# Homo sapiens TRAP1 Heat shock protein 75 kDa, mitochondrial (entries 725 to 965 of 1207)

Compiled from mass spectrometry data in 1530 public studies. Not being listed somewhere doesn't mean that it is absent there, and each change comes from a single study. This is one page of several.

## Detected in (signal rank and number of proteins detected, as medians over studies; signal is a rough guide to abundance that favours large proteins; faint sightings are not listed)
- breast: rank 880 of 2600 (5 studies, 190 to 2100)
- iPSC-derived microglia: rank 1400 of 6500 (3 studies, 1100 to 2000)
- bone marrow mesenchymal stromal cells: rank 1200 of 4800 (2 studies, 1000 to 1400)
- jejunal enterocytes: rank 1400 of 6200 (1 study)
- fibroblasts (Homo sapiens with Murine respirovirus): rank 1500 of 7300 (1 study)
- CD4+CCR6+ T cells: rank 1200 of 5000 (1 study)
- skeletal muscle myotubes: rank 1000 of 3400 (2 studies)
- B cells: rank 940 of 2900 (3 studies, 240 to 2700)
- dermal fibroblasts: rank 1300 of 5300 (10 studies, middle half 790 to 1700)
- mitral valve: rank 960 of 3000 (1 study)
- lung endothelial cells: rank 1600 of 8500 (1 study)
- microglia: rank 1500 of 7200 (1 study)
- QH cells: rank 1100 of 3500 (1 study)
- gastric tumor tissue: rank 690 of 1500 (1 study)
- skin organoid epidermis: rank 1500 of 7100 (1 study)
- breast lobules: rank 540 of 900 (1 study)
- chronic lymphocytic leukemia cells: rank 1100 of 3800 (3 studies)
- skin fibroblasts: rank 1200 of 4100 (9 studies, middle half 990 to 2100)
- bone marrow leukemic blasts: rank 850 of 2200 (1 study)
- hESC-derived organoids: rank 1600 of 7200 (1 study)
- pleura: rank 1400 of 5500 (1 study)
- HEK293T cells (Homo sapiens with Human immunodeficiency virus 1): rank 520 of 800 (1 study)
- MCF7-TR cells: rank 660 of 1300 (1 study)
- LM2 cells: rank 1600 of 7100 (1 study)
- peripheral blood leukocytes: rank 1200 of 4100 (1 study)
- epithelial cells: rank 990 of 2900 (1 study)
- HFFF-TERT fibroblasts (Homo sapiens with human cytomegalovirus): rank 1400 of 5800 (1 study)
- lung microvascular endothelial cells: rank 1300 of 4600 (1 study)
- mature monocyte-derived dendritic cells (Homo sapiens with human herpesvirus 2): rank 1200 of 3800 (1 study)
- HSB-2 cells: rank 1100 of 3300 (1 study)
- alveolar type 2 epithelial cells: rank 980 of 2600 (1 study)
- head and neck squamous cell carcinoma tumor: rank 1800 of 9200 (1 study)
- mature monocyte-derived dendritic cells (Homo sapiens with human herpesvirus 1): rank 1200 of 3800 (1 study)
- pancreatic tumor: rank 1400 of 5100 (4 studies, 1200 to 1600)
- triple-negative breast cancer cells: rank 920 of 2300 (1 study)
- HLE-B3 cells: rank 1300 of 4600 (1 study)
- CD3+ T cells: rank 1100 of 3100 (1 study)
- induced regulatory T cells: rank 1200 of 3500 (1 study)
- sperm: rank 1100 of 3300 (8 studies, middle half 1100 to 1300)
- cardiac endothelial cells: rank 1800 of 8400 (1 study)
- choroid plexus organoids: rank 1600 of 6300 (1 study)
- frontal lobe: rank 1100 of 3000 (1 study)
- liver endothelial cells: rank 1800 of 8400 (1 study)
- ARPE-19 cells: rank 1600 of 6600 (2 studies, 1100 to 2100)
- air-liquid interface bronchial epithelial cultures (Homo sapiens with Rhinovirus C): rank 880 of 1900 (1 study)
- meninges: rank 1100 of 2800 (2 studies, 800 to 1300)
- skeletal muscle fibers: rank 1000 of 2400 (5 studies, 760 to 1800)
- tonsil: rank 1400 of 5000 (1 study)
- skin: rank 1200 of 3400 (9 studies, middle half 890 to 1500)
- synovial fibroblasts: rank 1600 of 6000 (1 study)
- muscle-tendon tissue: rank 1100 of 3000 (1 study)
- HFF-1 cells: rank 1400 of 4700 (4 studies, 160 to 2000)
- monocyte-derived mature dendritic cells: rank 1300 of 3900 (1 study)
- oral squamous cell carcinoma tissue: rank 850 of 1700 (1 study)
- gingiva: rank 780 of 1400 (1 study)
- high-grade glioma: rank 1200 of 3500 (2 studies, 890 to 1600)
- blood outgrowth endothelial cells: rank 1900 of 8300 (1 study)
- iPSC-derived skeletal muscle cells: rank 720 of 1200 (1 study)
- KGN cells: rank 1400 of 4100 (3 studies, 1100 to 1900)
- duodenum: rank 780 of 1300 (2 studies, 750 to 800)
- monocyte-derived mature dendritic cells (Homo sapiens with Human alphaherpesvirus 1): rank 1300 of 3900 (1 study)
- HFE145 cells: rank 1000 of 2400 (1 study)
- LOUCY cells: rank 1300 of 3600 (1 study)
- 3D bone model: rank 1200 of 3300 (1 study)
- memory T cells: rank 1600 of 5500 (1 study)
- cortical neurons: rank 1000 of 2200 (1 study)
- mammary xenograft tumor (Homo sapiens with Mus musculus): rank 2000 of 8100 (1 study)
- epidermis of skin equivalent: rank 1300 of 3700 (1 study)
- dental pulp stem cells: rank 1400 of 4400 (1 study)
- ileal surface epithelium: rank 710 of 1100 (1 study)
- dorsolateral prefrontal cortex: rank 1200 of 2800 (1 study)
- regulatory T cells: rank 1200 of 3100 (1 study)
- amygdala: rank 930 of 1700 (1 study)
- monocyte-derived mature dendritic cells (Homo sapiens with Human alphaherpesvirus 2): rank 1400 of 3900 (1 study)
- podocytes: rank 1200 of 2700 (2 studies, 770 to 1600)
- adrenal medulla: rank 1100 of 2400 (1 study)
- naive T cells: rank 1700 of 5400 (1 study)
- dermis: rank 1200 of 2500 (2 studies, 680 to 1700)
- myoblasts: rank 1200 of 2700 (2 studies, 720 to 1700)
- conventional CD4+ T cells: rank 1300 of 3000 (1 study)
- adipose-derived stem cells: rank 1300 of 3100 (1 study)
- bone marrow stromal cells: rank 1300 of 2800 (2 studies, 1000 to 1500)
- epithelium overlying fibroblastic foci: rank 1200 of 2500 (1 study)
- HK-2 cells (Homo sapiens with Severe acute respiratory syndrome coronavirus 2): rank 1600 of 4300 (1 study)
- AC16 cells (Homo sapiens with Severe acute respiratory syndrome coronavirus 2): rank 1600 of 4400 (1 study)
- WI-38 cells: rank 1200 of 2500 (1 study)
- PANC-1 and stellate cell co-culture: rank 1200 of 2200 (1 study)
- iris: rank 1300 of 2800 (1 study)
- Tig120 fibroblasts: rank 1500 of 3500 (1 study)
- intervertebral disc: rank 940 of 1400 (1 study)
- cytotrophoblast progenitor cells: rank 1400 of 2900 (1 study)
- teratoma: rank 1500 of 3400 (1 study)
- myoblasts (Homo sapiens with Zika virus): rank 1500 of 3300 (1 study)
- proximal colon: rank 1000 of 1600 (1 study)
- kidney organoids: rank 1600 of 3800 (2 studies, 980 to 2300)
- OCI cells: rank 1400 of 2900 (1 study)
- distal colon: rank 1100 of 1600 (1 study)
- placental villi (Homo sapiens with Zika virus): rank 1500 of 3200 (1 study)
- cartilage chondrocytes: rank 1500 of 3100 (1 study)
- HCA2 fibroblasts: rank 1200 of 2000 (1 study)
- colon submucosa/wall: rank 1500 of 3000 (1 study)
- bone marrow mesenchymal progenitor cells: rank 1600 of 3500 (1 study)
- TIG-3 cells: rank 2300 of 6700 (1 study)
- mesangial cells: rank 2300 of 6800 (1 study)
- adipose tissue mast cells: rank 1500 of 3000 (1 study)
- skin mast cells: rank 1500 of 2900 (1 study)
- BJ fibroblasts: rank 1400 of 2500 (1 study)
- placental villi: rank 1600 of 3200 (1 study)
- meningioma: rank 1300 of 2100 (1 study)
- CD8+ T cell clones: rank 1500 of 2800 (1 study)
- platelets: rank 1700 of 3500 (4 studies, 1000 to 2100)
- synovial membrane: rank 2400 of 7000 (1 study)
- sonicate fluid: rank 1500 of 2700 (1 study)
- visceral adipose tissue: rank 1500 of 2500 (1 study)
- monocyte-derived dendritic cells: rank 1400 of 2100 (1 study)
- monocytes: rank 1700 of 2800 (3 studies, 290 to 2100)
- bronchoalveolar lavage fluid: rank 2100 of 4600 (1 study)
- coronary artery smooth muscle cells: rank 2000 of 3800 (1 study)
- melanoma tumor: rank 1700 of 2700 (1 study)
- circulating osteoprogenitor cells: rank 1800 of 2900 (1 study)
- nasal mucosa: rank 2100 of 4000 (1 study)
- HFF-1 cells (Homo sapiens with Monkeypox virus): rank 1900 of 3000 (1 study)
- thymus: rank 2000 of 3100 (1 study)
- monocytes (Homo sapiens with Zika virus): rank 1900 of 2800 (1 study)
- femoral artery: rank 2200 of 3600 (1 study)
- aortic valve: rank 2500 of 3800 (1 study)

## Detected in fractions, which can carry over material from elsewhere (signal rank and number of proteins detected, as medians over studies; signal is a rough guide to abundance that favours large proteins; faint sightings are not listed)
- T128 cells, cell surface: rank 11 of 2800 (1 study)
- BLaER1 cells, chromatin: rank 20 of 4800 (1 study)
- A549 cells, early endosomes (Homo sapiens with Influenza A virus): rank 28 of 7400 (1 study)
- A549 cells, late endosomes (Homo sapiens with Influenza A virus): rank 39 of 7200 (1 study)
- HEK293T cells, mitochondria: rank 32 of 2800 (3 studies, 26 to 39)
- HEK293F cells, cytoplasm: rank 50 of 5700 (1 study)
- HEK293 cells, mitochondria: rank 42 of 2900 (7 studies, 8 to 97)
- SH-SY5Y cells, mitochondria: rank 43 of 3000 (1 study)
- K562 cells, mitochondria soluble fraction: rank 38 of 2200 (1 study)
- MOLM-13 cells, mitochondria: rank 38 of 2100 (1 study)
- K562 cells, mitochondria: rank 47 of 3100 (1 study)
- AGS cells, extracellular vesicles (Homo sapiens with Helicobacter pylori): rank 37 of 1600 (1 study)
- colorectal cancer organoids, culture medium: rank 60 of 3700 (1 study)
- PC-3 cells, membranes: rank 76 of 4600 (1 study)
- HAP1 cells, mitochondria: rank 59 of 2700 (1 study)
- HEK293F cells, nucleus: rank 82 of 5100 (1 study)
- brain microvascular endothelial cells, extracellular vesicles: rank 63 of 2900 (1 study)
- K562 cells, lysosomes: rank 86 of 3700 (1 study)
- HEK293T cells, lysosomes: rank 80 of 2700 (1 study)
- AGS cells, extracellular vesicles: rank 60 of 1400 (1 study)
- LAPC-4 cells, extracellular vesicles: rank 120 of 5600 (1 study)
- K562 cells, NP-40-soluble fraction: rank 130 of 5400 (1 study)
- retina, extracellular vesicles: rank 66 of 1300 (1 study)
- vascular smooth muscle cells, extracellular vesicles: rank 120 of 3900 (1 study)
- HD-MB03 cells, nucleus: rank 93 of 2200 (1 study)
- U2OS cells, mitochondria-enriched membranes: rank 130 of 3900 (1 study)
- RPMI 8226 cells, cell surface: rank 110 of 2900 (2 studies, 79 to 140)
- U2OS cells, mitochondrial membranes: rank 130 of 3600 (1 study)
- HCT116 cells, nucleus: rank 130 of 3500 (3 studies, 100 to 650)
- H69AR cells, membranes: rank 62 of 830 (1 study)
- HEK293F cells, microsomes: rank 130 of 3500 (1 study)
- HEK293 cells, soluble fraction: rank 150 of 4300 (1 study)
- NCCIT cells, membranes: rank 140 of 3400 (1 study)
- induced pluripotent stem cells, mitochondria-enriched membranes: rank 140 of 3300 (1 study)
- BV-173 cells, cell surface: rank 120 of 2500 (1 study)
- K562 cells, lysosomal insoluble fraction: rank 160 of 3600 (1 study)
- ASC52telo cells, extracellular vesicles: rank 160 of 3700 (1 study)
- HepG2 cells, mitochondria: rank 110 of 1700 (1 study)
- MIA PaCa-2 cells, soluble fraction: rank 130 of 2000 (1 study)
- cerebral cortex, sarkosyl-insoluble fraction: rank 120 of 1800 (1 study)
- U2OS cells, nucleus: rank 160 of 3100 (1 study)
- HEK293 cells, exported nanoparticle-condensate complexes: rank 150 of 2500 (1 study)
- iPSC-derived cardiac fibroblast matrix, decellularized extracellular matrix: rank 240 of 5700 (1 study)
- mesenchymal stromal cells, extracellular vesicles: rank 150 of 2200 (1 study)
- C-33 A cells, cytoplasm: rank 160 of 2300 (1 study)
- HEK293 cells, nucleoplasm: rank 200 of 3700 (2 studies, 150 to 260)
- HCT116 cells, membranes: rank 190 of 3100 (2 studies, 130 to 250)
- L363 cells, cell surface: rank 190 of 3000 (1 study)
- umbilical vein endothelial cells, mitochondria: rank 200 of 2900 (1 study)
- SH-SY5Y cells, cell surface: rank 180 of 2300 (1 study)
- MCF7 cells, nucleus: rank 120 of 980 (1 study)
- HCT116 cells, cytoplasm: rank 200 of 3000 (2 studies, 100 to 310)
- HEK293 cells, polysome fractions 9-10: rank 200 of 2900 (1 study)
- HEK293T cells, mitoribosomes: rank 91 of 580 (1 study)
- HEK293T cells, FUS droplets: rank 180 of 2400 (1 study)
- MCF7 cells, membrane and organelle fraction: rank 160 of 1800 (1 study)
- HCT116 cells, mitochondria: rank 170 of 1900 (2 studies, 38 to 300)
- iPSC-derived cortical neurons, insoluble fraction: rank 220 of 3200 (1 study)
- Huh7 cells, cytoplasm: rank 310 of 5700 (1 study)
- umbilical vein endothelial cells, mitochondria (Homo sapiens with Acinetobacter baumannii): rank 210 of 2600 (1 study)
- K562 cells, mitochondria insoluble fraction: rank 220 of 2700 (1 study)
- brain white matter, myelin: rank 300 of 4600 (1 study)
- AMO-1 cells, cell surface: rank 230 of 2600 (3 studies, 130 to 380)
- DOK cells, migrasomes: rank 210 of 2300 (1 study)
- HIPEC cells, extracellular vesicles (Homo sapiens with Human betaherpesvirus 5): rank 220 of 2300 (1 study)
- T47D cells, mitochondria: rank 210 of 2100 (1 study)
- cerebral cortex, synaptoneurosomes: rank 370 of 5400 (1 study)
- RS4;11 cells, cell surface: rank 260 of 2600 (1 study)
- HEK293T cells, microsomes: rank 410 of 6400 (1 study)
- metastatic melanoma tissue, extracellular vesicles: rank 400 of 6000 (1 study)
- glioblastoma cells, mitochondria-associated membranes: rank 460 of 7500 (1 study)
- blood plasma, extracellular vesicles: rank 290 of 2700 (2 studies, 150 to 430)
- substantia nigra, synaptosomes: rank 180 of 1100 (1 study)
- MRC-5 cells, membranes: rank 160 of 870 (1 study)
- EBV B lymphoblastoid cells, cell surface: rank 290 of 2700 (1 study)
- HPDE H6c7 cells, culture medium: rank 130 of 510 (1 study)
- pancreatic cancer cell lines, cell surface: rank 350 of 3600 (1 study)
- lung adenocarcinoma cell lines, membranes: rank 280 of 2200 (1 study)
- MCF-12F cells, mitochondria: rank 270 of 2100 (1 study)
- HEK293 cells, chromatin: rank 400 of 4500 (1 study)
- ARH-77 cells, cell surface: rank 300 of 2500 (1 study)
- HIPEC cells, extracellular vesicles: rank 280 of 2200 (1 study)
- trophectoderm stem cells, nanovesicles: rank 270 of 2100 (1 study)
- HEK293T cells, polyG inclusions: rank 140 of 520 (1 study)
- apoptotic bodies, extracellular vesicles: rank 300 of 2200 (1 study)
- fibroblasts, organelles: rank 540 of 6700 (1 study)
- SEM cells, cell surface: rank 320 of 2400 (1 study)
- MDA-MB-231 cells, mitochondria: rank 300 of 2100 (1 study)
- keratinocytes, culture medium: rank 240 of 1200 (1 study)
- liver, low-speed pellet: rank 430 of 3600 (1 study)
- TOM-1 cells, cell surface: rank 350 of 2300 (1 study)
- middle frontal gyrus, membranes: rank 300 of 1700 (1 study)
- MCF-7 cells, extracellular vesicles: rank 340 of 2100 (1 study)
- fibroblasts, mitochondria: rank 360 of 2300 (1 study)
- REH cells, cell surface: rank 360 of 2300 (1 study)
- angular gyrus, sarkosyl-insoluble fraction: rank 660 of 7500 (1 study)
- MDA-MB-231 cells, membranes: rank 500 of 4300 (1 study)
- SUP-B15 cells, cell surface: rank 370 of 2300 (1 study)
- fibroblasts, organelles (Homo sapiens with Murine respirovirus): rank 630 of 6700 (1 study)
- BEAS-2B cells, cytoplasm: rank 480 of 3800 (1 study)
- HBEC34-KT cells, culture medium: rank 560 of 5000 (1 study)
- MM.1S cells, cell surface: rank 430 of 2900 (1 study)
- 16HBE14o- cells, microvesicles: rank 490 of 3800 (1 study)
- HEK293 cells, polysome fractions 11-20: rank 390 of 2300 (1 study)
- myeloma plasma cells, cell surface: rank 370 of 2000 (1 study)
- nasal epithelial cells, mucus: rank 540 of 4000 (1 study)
- BEL-1 cells, cell surface: rank 420 of 2300 (1 study)
- LNCaP cells, extracellular vesicles: rank 550 of 3800 (1 study)
- retinal pigment epithelium, mitochondria-enriched fraction: rank 580 of 4100 (1 study)
- bronchial epithelial cells, mucus: rank 570 of 4000 (1 study)
- HPDE cells, culture medium: rank 400 of 2000 (1 study)
- rhabdomyosarcoma cells, membranes: rank 620 of 4500 (1 study)
- adipocytes, mitochondria: rank 430 of 2000 (1 study)
- PC-3 cells, extracellular vesicles: rank 570 of 3600 (1 study)
- SK-N-BE(2)-C cells, plasma membrane: rank 670 of 4900 (1 study)